**ZNF267, Zinc finger protein 267 in Homo sapiens**

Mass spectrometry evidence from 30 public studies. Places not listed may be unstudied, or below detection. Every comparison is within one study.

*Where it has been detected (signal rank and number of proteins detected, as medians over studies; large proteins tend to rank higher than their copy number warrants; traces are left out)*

• skin mast cells: no. 1200 of 2900 (1 study)
• adipose tissue mast cells: no. 1200 of 3000 (1 study)
• T-REx-293 cells: no. 2300 of 8900 (1 study)
• melanoma cells: no. 4400 of 7400 (1 study)
• SEM cells: no. 4600 of 8100 (1 study)
• CD4+ T cells: no. 4800 of 7700 (1 study)
• Flp-In T-REx 293 cells: no. 5000 of 8300 (1 study)
• HEK293 cells: no. 5400 of 9200 (3 studies, 4900 to 5800)
• MCF-7 cells: no. 5200 of 7800 (1 study)
• 1321N1 cells: no. 7200 of 11000 (1 study)

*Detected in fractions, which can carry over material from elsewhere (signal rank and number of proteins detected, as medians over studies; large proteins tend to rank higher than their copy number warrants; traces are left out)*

• HEK293T cells, microsomes: no. 390 of 5600 (1 study)

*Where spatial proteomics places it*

• nucleus: NCI-H2009 cells, NCI-H727 cells

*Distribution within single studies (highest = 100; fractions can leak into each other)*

• HCC1569 cells 100, MCF7 cells 67, LCC2 cells 66, HCC1954 cells 64, down to HCC1187 cells 47
• MCF7 cells 100, HCC38 cells 67, HCC1419 cells 61, HCC1143 cells 54, down to MDA-MB-157 cells 35
• fractions of HEK293T cells: REEP5-positive ER membrane vesicles 100, microsomes 50, whole 21
• fractions of HEK293T cells: microsomes 100, SEC61b-positive ER membrane vesicles 51, whole 41

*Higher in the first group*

• EBV infection (2 days) vs uninfected, in primary B cells isolated from human peripheral blood and cultured: 1.9x (n=3)
• covalent PIN1 inhibitor CL41 vs DMSO, in cultured human cells: 1.3x (n=2)
• CB039 (24 h) vs DMSO, in human HCT-116 colon cancer cells: 1.8x (n=4)
• elesclomol with CuCl2 vs vehicle (DMSO), in human HT-1080 fibrosarcoma cells: 2.3x (n=3)
• day 3 of neuronal differentiation vs undifferentiated iPSCs, in human KOLF2.1J iPSCs differentiated into neurons in culture: 4.9x (n=5)
• day 10 of neuronal differentiation vs undifferentiated iPSCs, in human KOLF2.1J iPSCs differentiated into neurons in culture: 4.5x (n=5)
• stimulation (anti-CD3/CD28, IL-12, IL-18, 18 h) vs IL-2 only, in IL-2 expanded human MAIT cells isolated from blood and cultured: 4.6x (n=4)

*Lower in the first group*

• gefitinib (48 h) vs untreated, both with control siRNA, in human A431 epidermoid carcinoma cells: 1.4x (n=3)
• FBL knockdown vs scrambled control, 96 h, in cultured human cells: 1.5x (n=3)
• gefitinib-resistant HCC827/GR vs parental HCC827, in human HCC827 lung adenocarcinoma cells: quantified only in HCC827 parental (n=3)
• PHD2 and GSTP1 double knockout vs control, in human HT29 colorectal cancer cells: 1.6x (n=3)
• long-term estrogen-deprived (LTED) vs parental, both serum-starved and unstimulated, in human MCF7 breast cancer cells: quantified only in parental 0 min (n=3)

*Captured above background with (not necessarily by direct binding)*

• EZH2 ProtA-TurboID vs IgG control, after DMSO, in human NCI-H69 small cell lung cancer cells: 2.3x (n=3)
• TurboID-TRIM52 pull-down vs TurboID-EGFP pull-down, both with epoxomicin, in streptavidin pull-downs of biotinylated proteins from human RKO cells expressing TurboID-TRIM52 vs streptavidin pull-downs of biotinylated proteins from human RKO cells expressing TurboID-EGFP: 7x (n=3)
• TurboID-Δ133p53β pull-down vs TurboID alone, in streptavidin pull-downs from human U2OS Flp-In T-REx cells expressing TurboID fusions, induced with tetracycline for 24 h: quantified only in Δ133p53β (n=3)

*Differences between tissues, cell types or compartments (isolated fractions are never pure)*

• nucleus vs cytosol, resting cells, in Homo sapiens CD4+ T cells: 2.9x higher (n=3)
• microsomes vs cell lysate, in human HEK293T cells expressing cleavable epitope-tagged SEC61b: 2.4x higher (n=3)

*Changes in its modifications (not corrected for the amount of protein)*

• S105 phosphorylation (Q14586): 10% serum (10 min) vs untreated, in human DLD-1 cells: 19x higher (n=4)
• S105 phosphorylation (Q14586): 10% serum (10 min) vs untreated, in human HepG2 cells: 4.1x higher (n=4)
• S105 phosphorylation (Q14586): 10% serum (10 min) vs untreated, in human ML-1 cells: 5.3x higher (n=4)
• S230 phosphorylation (Q14586): DYRK1A(WT)-SFB overexpression vs parental, in human RPE-1 retinal pigment epithelial cells: 1.8x lower (n=4)
• S230 phosphorylation (Q14586): kinase-dead DYRK1A(K188R)-SFB vs wild-type DYRK1A-SFB overexpression, in human RPE-1 retinal pigment epithelial cells: 2.1x higher (n=4)